# AAEL011789 – Probable citrate synthase 2, mitochondrial, Aedes aegypti [Q16P20]

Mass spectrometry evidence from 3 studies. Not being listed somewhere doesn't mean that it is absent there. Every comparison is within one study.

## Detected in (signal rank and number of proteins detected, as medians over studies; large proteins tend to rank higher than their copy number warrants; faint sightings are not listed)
testis (Aedes aegypti with Wolbachia pipientis)  no. 120 of 2400 (1 study)
hemolymph  no. 150 of 1100 (1 study)
embryo (Aedes aegypti with Wolbachia pipientis)  no. 170 of 1000 (1 study)
Aag-2 cells  no. 600 of 1400 (1 study)
Aag-2 cells (Aedes aegypti with Chikungunya virus)  no. 690 of 1300 (1 study)